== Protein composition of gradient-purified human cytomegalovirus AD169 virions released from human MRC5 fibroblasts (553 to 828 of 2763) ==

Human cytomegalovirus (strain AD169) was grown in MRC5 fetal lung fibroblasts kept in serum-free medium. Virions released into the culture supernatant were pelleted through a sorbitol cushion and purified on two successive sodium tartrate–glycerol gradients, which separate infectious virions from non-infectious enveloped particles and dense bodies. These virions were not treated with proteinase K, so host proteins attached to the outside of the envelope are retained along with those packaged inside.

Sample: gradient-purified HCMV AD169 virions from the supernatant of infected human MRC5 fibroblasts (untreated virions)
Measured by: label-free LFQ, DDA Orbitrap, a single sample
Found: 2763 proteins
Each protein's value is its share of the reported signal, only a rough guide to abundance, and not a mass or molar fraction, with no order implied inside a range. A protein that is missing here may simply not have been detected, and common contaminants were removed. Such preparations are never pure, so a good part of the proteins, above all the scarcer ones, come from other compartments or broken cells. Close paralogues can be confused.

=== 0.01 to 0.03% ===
ACADVL, Very long-chain specific acyl-CoA dehydrogenase, mitochondrial [P49748] | annotated in: mitochondrion
ACTR1B, Beta-centractin [P42025] | annotated in: cytoplasm and cytoskeleton
ADD1, Alpha-adducin [P35611] | annotated in: cytoplasm and cytoskeleton
ADK, Adenosine kinase [P55263] | annotated in: nucleus and cytoplasm
AKR1A1, Aldo-keto reductase family 1 member A1 [P14550] | annotated in: cytoplasm and cytosol
ALDH2, Aldehyde dehydrogenase, mitochondrial [P05091] | annotated in: mitochondrion
ALDH9A1, 4-trimethylaminobutyraldehyde dehydrogenase [P49189] | annotated in: cytoplasm and cytosol
ALDOC, Fructose-bisphosphate aldolase C [P09972]
ANXA7, Annexin A7 [P20073]
AP2M1, AP-2 complex subunit mu [Q96CW1] | annotated in: cell membrane and membrane
AP3D1, AP-3 complex subunit delta-1 [O14617] | annotated in: cytoplasm and Golgi
APRT, Adenine phosphoribosyltransferase [P07741] | annotated in: cytoplasm
ARL1, ADP-ribosylation factor-like protein 1 [P40616] | annotated in: Golgi and membrane
ARL3, ADP-ribosylation factor-like protein 3 [P36405] | annotated in: Golgi and cytoplasm
ARL8B, ADP-ribosylation factor-like protein 8B [Q9NVJ2] | annotated in: late endosome membrane and lysosome
ARPC1A, Actin-related protein 2/3 complex subunit 1A [Q92747] | annotated in: cytoplasm and cytoskeleton
ASNS, Asparagine synthetase [glutamine-hydrolyzing] [P08243]
ATP1B1, Sodium/potassium-transporting ATPase subunit beta-1 [P05026] | annotated in: cell membrane and apical cell membrane
ATP5MF, ATP synthase F(0) complex subunit f, mitochondrial [P56134] | annotated in: mitochondrion
ATP5MG, ATP synthase F(0) complex subunit g, mitochondrial [O75964] | annotated in: mitochondrion
ATP5PD, ATP synthase peripheral stalk subunit d, mitochondrial [O75947] | annotated in: mitochondrion
ATP6V0D1, V-type proton ATPase subunit d 1 [P61421] | annotated in: membrane and lysosome
ATP6V1E1, V-type proton ATPase subunit E 1 [P36543] | annotated in: apical cell membrane and cytoplasmic vesicle
ATP6V1G1, V-type proton ATPase subunit G 1 [O75348] | annotated in: apical cell membrane
BAG2, BAG family molecular chaperone regulator 2 [O95816]
BICD2, Protein bicaudal D homolog 2 [Q8TD16] | annotated in: Golgi and cytoplasm
CARHSP1, Calcium-regulated heat-stable protein 1 [Q9Y2V2] | annotated in: cytoplasm and p-body
CAVIN3, Caveolae-associated protein 3 [Q969G5] | annotated in: cytoplasm and membrane
CD276, CD276 antigen [Q5ZPR3] | annotated in: membrane
CD47, Leukocyte surface antigen CD47 [Q08722] | annotated in: cell membrane
CD99, CD99 antigen [P14209] | annotated in: membrane
CFL2, Cofilin-2 [Q9Y281] | annotated in: nucleus and cytoplasm
CMPK1, UMP-CMP kinase [P30085] | annotated in: nucleus and cytoplasm
COPS4, COP9 signalosome complex subunit 4 [Q9BT78] | annotated in: cytoplasm and nucleus
CPD, Carboxypeptidase D [O75976] | annotated in: cell membrane
CRABP2, Cellular retinoic acid-binding protein 2 [P29373] | annotated in: cytoplasm and endoplasmic reticulum
CRYAB, Alpha-crystallin B chain [P02511] | annotated in: cytoplasm and nucleus
CRYZ, Quinone oxidoreductase [Q08257] | annotated in: cytoplasm
CS, Citrate synthase, mitochondrial [O75390] | annotated in: mitochondrion
CSNK2A2, Casein kinase II subunit alpha' [P19784] | annotated in: nucleus and cytoplasm
CTSD, Cathepsin D [P07339] | annotated in: lysosome and melanosome
CYB5A, Cytochrome b5 [P00167] | annotated in: endoplasmic reticulum and microsome membrane
CYBRD1, Plasma membrane ascorbate-dependent reductase CYBRD1 [Q53TN4] | annotated in: cell membrane and apical cell membrane
DAD1, Dolichyl-diphosphooligosaccharide--protein glycosyltransferase subunit DAD1 [P61803] | annotated in: endoplasmic reticulum
DBN1, Drebrin [Q16643] | annotated in: cytoplasm and cell projection
DDB1, DNA damage-binding protein 1 [Q16531] | annotated in: cytoplasm and nucleus
DHX9, ATP-dependent RNA helicase A [Q08211] | annotated in: nucleus and nucleoplasm
DYNC1I2, Cytoplasmic dynein 1 intermediate chain 2 [Q13409] | annotated in: cytoplasm and cytoskeleton
EEF1B2, Elongation factor 1-beta [P24534]
EIF3A, Eukaryotic translation initiation factor 3 subunit A [Q14152] | annotated in: cytoplasm
EIF3B, Eukaryotic translation initiation factor 3 subunit B [P55884] | annotated in: cytoplasm and stress granule
EIF3C, Eukaryotic translation initiation factor 3 subunit C [Q99613] | annotated in: cytoplasm
EIF3D, Eukaryotic translation initiation factor 3 subunit D [O15371] | annotated in: cytoplasm
EIF3E, Eukaryotic translation initiation factor 3 subunit E [P60228] | annotated in: cytoplasm and nucleus
EIF3L, Eukaryotic translation initiation factor 3 subunit L [Q9Y262] | annotated in: cytoplasm
EMC1, ER membrane protein complex subunit 1 [Q8N766] | annotated in: endoplasmic reticulum
ENPP1, Ectonucleotide pyrophosphatase/phosphodiesterase family member 1 [P22413] | annotated in: cell membrane and basolateral cell membrane
EPHX1, Epoxide hydrolase 1 [P07099] | annotated in: microsome membrane and endoplasmic reticulum
ERP29, Endoplasmic reticulum resident protein 29 [P30040] | annotated in: endoplasmic reticulum and melanosome
ESYT2, Extended synaptotagmin-2 [A0FGR8] | annotated in: cell membrane and endoplasmic reticulum
EXOC2, Exocyst complex component 2 [Q96KP1] | annotated in: midbody and midbody ring
EXOC4, Exocyst complex component 4 [Q96A65] | annotated in: midbody and midbody ring
EXOC6B, Exocyst complex component 6B [Q9Y2D4]
FABP3, Fatty acid-binding protein, heart [P05413] | annotated in: cytoplasm
FARSB, Phenylalanine--tRNA ligase beta subunit [Q9NSD9] | annotated in: cytoplasm
FDPS, Farnesyl pyrophosphate synthase [P14324] | annotated in: cytoplasm
GET3, ATPase GET3 [O43681] | annotated in: cytoplasm and endoplasmic reticulum
GNAI1, Guanine nucleotide-binding protein G(i) subunit alpha-1 [P63096] | annotated in: nucleus and cytoplasm
GNAQ, Guanine nucleotide-binding protein G(q) subunit alpha [P50148] | annotated in: cell membrane and Golgi
GNB4, Guanine nucleotide-binding protein subunit beta-4 [Q9HAV0]
GO, Glycoprotein O [P16750] from Human cytomegalovirus | annotated in: virion membrane
GPNMB, Transmembrane glycoprotein NMB [Q14956] | annotated in: cell membrane and melanosome membrane
GRHPR, Glyoxylate reductase/hydroxypyruvate reductase [Q9UBQ7]
GSR, Glutathione reductase, mitochondrial [P00390] | annotated in: mitochondrion and cytoplasm
GSTM1, Glutathione S-transferase Mu 1 [P09488] | annotated in: cytoplasm
GSTM2, Glutathione S-transferase Mu 2 [P28161] | annotated in: cytoplasm
GYG1, Glycogenin-1 [P46976] | annotated in: cytoplasm and nucleus
GYS1, Glycogen [starch] synthase, muscle [P13807]
HDLBP, Vigilin [Q00341] | annotated in: cytoplasm and nucleus
HEXB, Beta-hexosaminidase subunit beta [P07686] | annotated in: lysosome and cytoplasmic vesicle
HINT1, Adenosine 5'-monophosphoramidase HINT1 [P49773] | annotated in: cytoplasm and nucleus
HK1, Hexokinase-1 [P19367] | annotated in: mitochondrion and cytoplasm
HRAS, GTPase HRas [P01112] | annotated in: cell membrane and Golgi
HUWE1, E3 ubiquitin-protein ligase HUWE1 [Q7Z6Z7] | annotated in: cytoplasm and nucleus
IFIT3, Interferon-induced protein with tetratricopeptide repeats 3 [O14879] | annotated in: cytoplasm and mitochondrion
IKBIP, Inhibitor of nuclear factor kappa-B kinase-interacting protein [Q70UQ0] | annotated in: endoplasmic reticulum
IMMT, MICOS complex subunit MIC60 [Q16891] | annotated in: mitochondrion
IMPDH2, Inosine-5'-monophosphate dehydrogenase 2 [P12268] | annotated in: cytoplasm and nucleus
IPO9, Importin-9 [Q96P70] | annotated in: cytoplasm and nucleus
ITGA1, Integrin alpha-1 [P56199] | annotated in: membrane
KPNA2, Importin subunit alpha-1 [P52292] | annotated in: cytoplasm and nucleus
KPNA4, Importin subunit alpha-3 [O00629] | annotated in: cytoplasm and nucleus
LASP1, LIM and SH3 domain protein 1 [Q14847] | annotated in: cytoplasm and cell cortex
LMAN2, Vesicular integral-membrane protein VIP36 [Q12907] | annotated in: endoplasmic reticulum and Golgi
LRRC59, Leucine-rich repeat-containing protein 59 [Q96AG4] | annotated in: microsome membrane and endoplasmic reticulum
LTA4H, Leukotriene A-4 hydrolase [P09960] | annotated in: cytoplasm
MAP2K2, Dual specificity mitogen-activated protein kinase kinase 2 [P36507] | annotated in: cytoplasm and membrane
MAPK3, Mitogen-activated protein kinase 3 [P27361] | annotated in: cytoplasm and nucleus
MARS1, Methionine--tRNA ligase, cytoplasmic [P56192] | annotated in: cytoplasm and cytosol
MATR3, Matrin-3 [P43243] | annotated in: nucleus
MEAK7, MTOR-associated protein MEAK7 [Q6P9B6] | annotated in: membrane and cytoplasm
MGST3, Glutathione S-transferase 3, mitochondrial [O14880] | annotated in: mitochondrion
MIF, Macrophage migration inhibitory factor [P14174] | annotated in: secreted and cytoplasm
MLEC, Malectin [Q14165] | annotated in: endoplasmic reticulum
MOGS, Mannosyl-oligosaccharide glucosidase [Q13724] | annotated in: endoplasmic reticulum
MRC2, C-type mannose receptor 2 [Q9UBG0] | annotated in: membrane
MYO6, Unconventional myosin-VI [Q9UM54] | annotated in: Golgi and nucleus
NAMPT, Nicotinamide phosphoribosyltransferase [P43490] | annotated in: nucleus and cytoplasm
NCKAP1, Nck-associated protein 1 [Q9Y2A7] | annotated in: cell membrane and cell projection
NDUFA10, NADH dehydrogenase [ubiquinone] 1 alpha subcomplex subunit 10, mitochondrial [O95299] | annotated in: mitochondrion
NDUFA5, NADH dehydrogenase [ubiquinone] 1 alpha subcomplex subunit 5 [Q16718] | annotated in: mitochondrion
NDUFA9, NADH dehydrogenase [ubiquinone] 1 alpha subcomplex subunit 9, mitochondrial [Q16795] | annotated in: mitochondrion
NDUFAB1, Acyl carrier protein, mitochondrial [O14561] | annotated in: mitochondrion
NIPSNAP1, Protein NipSnap homolog 1 [Q9BPW8] | annotated in: mitochondrion
NME1, Nucleoside diphosphate kinase A [P15531] | annotated in: cytoplasm and nucleus
NNT, NAD(P) transhydrogenase, mitochondrial [Q13423] | annotated in: mitochondrion
NPM1, Nucleophosmin [P06748] | annotated in: nucleus and nucleolus
NT5C2, Cytosolic purine 5'-nucleotidase [P49902] | annotated in: cytoplasm and cytosol
NUTF2, Nuclear transport factor 2 [P61970] | annotated in: cytoplasm and cytosol
OAS3, 2'-5'-oligoadenylate synthase 3 [Q9Y6K5] | annotated in: cytoplasm and nucleus
OLA1, Obg-like ATPase 1 [Q9NTK5] | annotated in: cytoplasm and nucleus
OTUB1, Ubiquitin thioesterase OTUB1 [Q96FW1] | annotated in: cytoplasm
P16809, Viral Fc-gamma receptor-like protein IR11 from Human cytomegalovirus | annotated in: membrane
P3H1, Prolyl 3-hydroxylase 1 [Q32P28] | annotated in: endoplasmic reticulum and secreted
P4HA2, Prolyl 4-hydroxylase subunit alpha-2 [O15460] | annotated in: endoplasmic reticulum
PA2G4, Proliferation-associated protein 2G4 [Q9UQ80] | annotated in: cytoplasm and nucleus
PAICS, Bifunctional phosphoribosylaminoimidazole carboxylase/phosphoribosylaminoimidazole succinocarboxamide synthetase [P22234]
PC, Pyruvate carboxylase, mitochondrial [P11498] | annotated in: mitochondrion
PDGFRA, Platelet-derived growth factor receptor alpha [P16234] | annotated in: cell membrane and cell projection
PDLIM7, PDZ and LIM domain protein 7 [Q9NR12] | annotated in: cytoplasm and cytoskeleton
PDXK, Pyridoxal kinase [O00764] | annotated in: cytoplasm and cytosol
PFKM, ATP-dependent 6-phosphofructokinase, muscle type [P08237] | annotated in: cytoplasm
PGLS, 6-phosphogluconolactonase [O95336] | annotated in: cytoplasm
PGM3, Phosphoacetylglucosamine mutase [O95394]
PGRMC2, Membrane-associated progesterone receptor component 2 [O15173] | annotated in: membrane and nucleus
PLIN3, Perilipin-3 [O60664] | annotated in: lipid droplet and endosome membrane
PLOD1, Procollagen-lysine,2-oxoglutarate 5-dioxygenase 1 [Q02809] | annotated in: rough endoplasmic reticulum membrane
PLS3, Plastin-3 [P13797] | annotated in: cytoplasm
POR, NADPH--cytochrome P450 reductase [P16435] | annotated in: endoplasmic reticulum
PPA1, Inorganic pyrophosphatase [Q15181] | annotated in: cytoplasm
PPP1CA, Serine/threonine-protein phosphatase PP1-alpha catalytic subunit [P62136] | annotated in: cytoplasm and nucleus
PPP1R7, Protein phosphatase 1 regulatory subunit 7 [Q15435] | annotated in: nucleus
PRKAR2A, cAMP-dependent protein kinase type II-alpha regulatory subunit [P13861] | annotated in: cytoplasm and cell membrane
PSMA4, Proteasome subunit alpha type-4 [P25789] | annotated in: cytoplasm and nucleus
PSMA6, Proteasome subunit alpha type-6 [P60900] | annotated in: cytoplasm and nucleus
PSMA7, Proteasome subunit alpha type-7 [O14818] | annotated in: cytoplasm and nucleus
PSMB1, Proteasome subunit beta type-1 [P20618] | annotated in: cytoplasm and nucleus
PSMB3, Proteasome subunit beta type-3 [P49720] | annotated in: cytoplasm and nucleus
PSMB4, Proteasome subunit beta type-4 [P28070] | annotated in: cytoplasm and nucleus
PSMB6, Proteasome subunit beta type-6 [P28072] | annotated in: cytoplasm and nucleus
PSMC1, 26S proteasome regulatory subunit 4 [P62191] | annotated in: cytoplasm and nucleus
PSMD14, 26S proteasome non-ATPase regulatory subunit 14 [O00487]
PSMD8, 26S proteasome non-ATPase regulatory subunit 8 [P48556]
PSME2, Proteasome activator complex subunit 2 [Q9UL46]
PTBP1, Polypyrimidine tract-binding protein 1 [P26599] | annotated in: nucleus
PTK7, Inactive tyrosine-protein kinase 7 [Q13308] | annotated in: membrane and cell junction
PYGL, Glycogen phosphorylase, liver form [P06737] | annotated in: cytoplasm and cytosol
QARS1, Glutamine--tRNA ligase [P47897] | annotated in: cytoplasm and cytosol
RAB21, Ras-related protein Rab-21 [Q9UL25] | annotated in: endoplasmic reticulum and Golgi
RAB23, Ras-related protein Rab-23 [Q9ULC3] | annotated in: cell membrane and cytoplasm
RAB32, Ras-related protein Rab-32 [Q13637] | annotated in: mitochondrion and cytoplasmic vesicle
RAB34, Ras-related protein Rab-34 [Q9BZG1] | annotated in: cytoplasm and Golgi
RAB35, Ras-related protein Rab-35 [Q15286] | annotated in: cell membrane and membrane
RAB5B, Ras-related protein Rab-5B [P61020] | annotated in: cell membrane and early endosome membrane
RAP1GDS1, Rap1 GTPase-GDP dissociation stimulator 1 [P52306] | annotated in: cytoplasm and cytosol
RCN3, Reticulocalbin-3 [Q96D15] | annotated in: endoplasmic reticulum
RDX, Radixin [P35241] | annotated in: cell membrane and cytoplasm
RECK, Reversion-inducing cysteine-rich protein with Kazal motifs [O95980] | annotated in: cell membrane
RHOA, Transforming protein RhoA [P61586] | annotated in: cell membrane and cytoplasm
RHOG, Rho-related GTP-binding protein RhoG [P84095] | annotated in: cell membrane
RNPEP, Aminopeptidase B [Q9H4A4] | annotated in: secreted
RPL11, Large ribosomal subunit protein uL5 [P62913] | annotated in: nucleus and nucleolus
RPL13, Large ribosomal subunit protein eL13 [P26373] | annotated in: cytoplasm
RPL17, Large ribosomal subunit protein uL22 [P18621] | annotated in: cytoplasm
RPL21, Large ribosomal subunit protein eL21 [P46778] | annotated in: cytoplasm and cytosol
RPL24, Large ribosomal subunit protein eL24 [P83731] | annotated in: cytoplasm
RPL27A, Large ribosomal subunit protein uL15 [P46776] | annotated in: cytoplasm
RPL5, Large ribosomal subunit protein uL18 [P46777] | annotated in: cytoplasm and nucleus
RPS10, Small ribosomal subunit protein eS10 [P46783] | annotated in: cytoplasm and nucleus
RPS11, Small ribosomal subunit protein uS17 [P62280] | annotated in: cytoplasm and nucleus
RPS12, Small ribosomal subunit protein eS12 [P25398] | annotated in: cytoplasm and nucleus
RPS14, Small ribosomal subunit protein uS11 [P62263] | annotated in: cytoplasm and nucleus
RPS17, Small ribosomal subunit protein eS17 [P08708] | annotated in: cytoplasm and nucleus
RPS18, Small ribosomal subunit protein uS13 [P62269] | annotated in: cytoplasm
RPS20, Small ribosomal subunit protein uS10 [P60866] | annotated in: cytoplasm
RPS26, Small ribosomal subunit protein eS26 [P62854] | annotated in: cytoplasm and cytosol
RPS6, Small ribosomal subunit protein eS6 [P62753] | annotated in: cytoplasm and nucleus
RTRAF, RNA transcription, translation and transport factor protein [Q9Y224] | annotated in: nucleus and cytoplasm
SARS1, Serine--tRNA ligase, cytoplasmic [P49591] | annotated in: cytoplasm and nucleus
SEC13, Protein SEC13 homolog [P55735] | annotated in: cytoplasmic vesicle and copii-coated vesicle membrane
SEC22B, Vesicle-trafficking protein SEC22b [O75396] | annotated in: endoplasmic reticulum and Golgi
SEC61A1, Protein transport protein Sec61 subunit alpha isoform 1 [P61619] | annotated in: endoplasmic reticulum
SEL1L, Protein sel-1 homolog 1 [Q9UBV2] | annotated in: endoplasmic reticulum
SH3BGRL3, SH3 domain-binding glutamic acid-rich-like protein 3 [Q9H299] | annotated in: cytoplasm and cytosol
SHMT2, Serine hydroxymethyltransferase, mitochondrial [P34897] | annotated in: mitochondrion and cytoplasm
SNX18, Sorting nexin-18 [Q96RF0] | annotated in: endomembrane system and endosome membrane
SOD2, Superoxide dismutase [Mn], mitochondrial [P04179] | annotated in: mitochondrion
SPCS2, Signal peptidase complex subunit 2 [Q15005] | annotated in: endoplasmic reticulum
SQOR, Sulfide:quinone oxidoreductase, mitochondrial [Q9Y6N5] | annotated in: mitochondrion
SRP72, Signal recognition particle subunit SRP72 [O76094] | annotated in: cytoplasm and endoplasmic reticulum
SSR4, Translocon-associated protein subunit delta [P51571] | annotated in: endoplasmic reticulum
STRAP, Serine-threonine kinase receptor-associated protein [Q9Y3F4] | annotated in: cytoplasm and nucleus
STX12, Syntaxin-12 [Q86Y82] | annotated in: endosome membrane and Golgi
STXBP3, Syntaxin-binding protein 3 [O00186] | annotated in: cytoplasm and cytosol
SYNCRIP, Heterogeneous nuclear ribonucleoprotein Q [O60506] | annotated in: cytoplasm and microsome
TMED9, Transmembrane emp24 domain-containing protein 9 [Q9BVK6] | annotated in: endoplasmic reticulum and Golgi
TMX3, Protein disulfide-isomerase TMX3 [Q96JJ7] | annotated in: endoplasmic reticulum
TNS3, Tensin-3 [Q68CZ2] | annotated in: cell junction and focal adhesion
TOMM40, Mitochondrial import receptor subunit TOM40 homolog [O96008] | annotated in: mitochondrion
TPBG, Trophoblast glycoprotein [Q13641] | annotated in: cell membrane
TPM3, Tropomyosin alpha-3 chain [P06753] | annotated in: cytoplasm and cytoskeleton
TPP2, Tripeptidyl-peptidase 2 [P29144] | annotated in: cytoplasm and nucleus
TRAM1, Translocating chain-associated membrane protein 1 [Q15629] | annotated in: endoplasmic reticulum
TRM3, Tripartite terminase subunit 3 [P16732] from Human cytomegalovirus | annotated in: host nucleus
TSPO, Translocator protein [P30536] | annotated in: mitochondrion
TXNDC5, Thioredoxin domain-containing protein 5 [Q8NBS9] | annotated in: endoplasmic reticulum
UBE2N, Ubiquitin-conjugating enzyme E2 N [P61088] | annotated in: nucleus and cytoplasm
UBR4, E3 ubiquitin-protein ligase UBR4 [Q5T4S7] | annotated in: cytoplasm and cytoskeleton
UL22A, Glycoprotein UL22A [P16845] from Human cytomegalovirus | annotated in: virion
UL34, Transcriptional regulator UL34 [P16812] from Human cytomegalovirus | annotated in: host nucleus
UL52, Packaging protein UL32 homolog [P16793] from Human cytomegalovirus | annotated in: host cytoplasm and host nucleus
UL98, Alkaline nuclease [P16789] from Human cytomegalovirus | annotated in: host nucleus and host cytoplasm
UPF1, Regulator of nonsense transcripts 1 [Q92900] | annotated in: cytoplasm and p-body
US22, Early nuclear protein HWLF1 [P09722] from Human cytomegalovirus | annotated in: virion tegument
UTRN, Utrophin [P46939] | annotated in: postsynaptic cell membrane and cytoplasm
VPS26A, Vacuolar protein sorting-associated protein 26A [O75436] | annotated in: cytoplasm and endosome membrane
WASHC5, WASH complex subunit 5 [Q12768] | annotated in: cytoplasm and cytosol
YARS1, Tyrosine--tRNA ligase, cytoplasmic [P54577] | annotated in: cytoplasm and nucleus
YES1, Tyrosine-protein kinase Yes [P07947] | annotated in: cell membrane and cytoplasm
YWHAH, 14-3-3 protein eta [Q04917]

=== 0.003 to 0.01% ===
ABCC4, ATP-binding cassette sub-family C member 4 [O15439] | annotated in: basolateral cell membrane and apical cell membrane
ANKFY1, Rabankyrin-5 [Q9P2R3] | annotated in: cytoplasm and endosome membrane
AP1B1, AP-1 complex subunit beta-1 [Q10567] | annotated in: Golgi and cytoplasmic vesicle
CDC42BPB, Serine/threonine-protein kinase MRCK beta [Q9Y5S2] | annotated in: cytoplasm and cell membrane
CLCC1, Chloride channel CLIC-like protein 1 [Q96S66] | annotated in: endoplasmic reticulum
DECR1, 2,4-dienoyl-CoA reductase [(3E)-enoyl-CoA-producing], mitochondrial [Q16698] | annotated in: mitochondrion
DHRS7, Dehydrogenase/reductase SDR family member 7 [Q9Y394] | annotated in: endoplasmic reticulum
DLD, Dihydrolipoyl dehydrogenase, mitochondrial [P09622] | annotated in: mitochondrion and nucleus
DYNLL1, Dynein light chain 1, cytoplasmic [P63167] | annotated in: cytoplasm and cytoskeleton
EEF1D, Elongation factor 1-delta [P29692] | annotated in: nucleus
EIF2S1, Eukaryotic translation initiation factor 2 subunit 1 [P05198] | annotated in: cytoplasm and stress granule
EIF3F, Eukaryotic translation initiation factor 3 subunit F [O00303] | annotated in: cytoplasm
EIF3M, Eukaryotic translation initiation factor 3 subunit M [Q7L2H7] | annotated in: cytoplasm
ERP44, Endoplasmic reticulum resident protein 44 [Q9BS26] | annotated in: endoplasmic reticulum
ETFB, Electron transfer flavoprotein subunit beta [P38117] | annotated in: mitochondrion
H2AC20, Histone H2A type 2-C [Q16777] | annotated in: nucleus and chromosome
IGF2BP2, Insulin-like growth factor 2 mRNA-binding protein 2 [Q9Y6M1] | annotated in: nucleus and cytoplasm
IGF2BP3, Insulin-like growth factor 2 mRNA-binding protein 3 [O00425] | annotated in: nucleus and cytoplasm
IGFBP5, Insulin-like growth factor-binding protein 5 [P24593] | annotated in: secreted and cytoplasm
KARS1, Lysine--tRNA ligase [Q15046] | annotated in: cytoplasm and cytosol
MGLL, Monoglyceride lipase [Q99685] | annotated in: cytoplasm and cytosol
MGST1, Microsomal glutathione S-transferase 1 [P10620] | annotated in: endoplasmic reticulum and mitochondrion
NDUFS1, NADH-ubiquinone oxidoreductase 75 kDa subunit, mitochondrial [P28331] | annotated in: mitochondrion
NMT1, Glycylpeptide N-tetradecanoyltransferase 1 [P30419] | annotated in: cytoplasm and cytosol
PAFAH1B1, Platelet-activating factor acetylhydrolase IB subunit beta [P43034] | annotated in: cytoplasm and cytoskeleton
PALLD, Palladin [Q8WX93] | annotated in: cytoplasm and cytoskeleton
PCMT1, Protein-L-isoaspartate(D-aspartate) O-methyltransferase [P22061] | annotated in: cytoplasm and cytosol
PDCD6, Programmed cell death protein 6 [O75340] | annotated in: endoplasmic reticulum and cytoplasmic vesicle
PFN2, Profilin-2 [P35080] | annotated in: cytoplasm and cytoskeleton
PREP, Prolyl endopeptidase [P48147] | annotated in: cytoplasm
PRMT1, Protein arginine N-methyltransferase 1 [Q99873] | annotated in: nucleus and nucleoplasm
PSMA1, Proteasome subunit alpha type-1 [P25786] | annotated in: cytoplasm and nucleus
PSMD5, 26S proteasome non-ATPase regulatory subunit 5 [Q16401]
PURA, Transcriptional activator protein Pur-alpha [Q00577] | annotated in: nucleus
RAB8A, Ras-related protein Rab-8A [P61006] | annotated in: cell membrane and Golgi
RPL27, Large ribosomal subunit protein eL27 [P61353] | annotated in: cytoplasm and cytosol
RPL31, Large ribosomal subunit protein eL31 [P62899] | annotated in: cytoplasm
RPL35A, Large ribosomal subunit protein eL33 [P18077] | annotated in: cytoplasm
RPS23, Small ribosomal subunit protein uS12 [P62266] | annotated in: cytoplasm and cytosol
RSU1, Ras suppressor protein 1 [Q15404]
SNX6, Sorting nexin-6 [Q9UNH7] | annotated in: early endosome and early endosome membrane
ST13, Hsc70-interacting protein [P50502] | annotated in: cytoplasm
TNPO1, Transportin-1 [Q92973] | annotated in: cytoplasm and nucleus
TNPO2, Transportin-2 [O14787] | annotated in: cytoplasm and nucleus
USP9X, Ubiquitin carboxyl-terminal hydrolase 9X [Q93008] | annotated in: cytoplasm and cytosol
ZMPSTE24, CAAX prenyl protease 1 homolog [O75844] | annotated in: endoplasmic reticulum and nucleus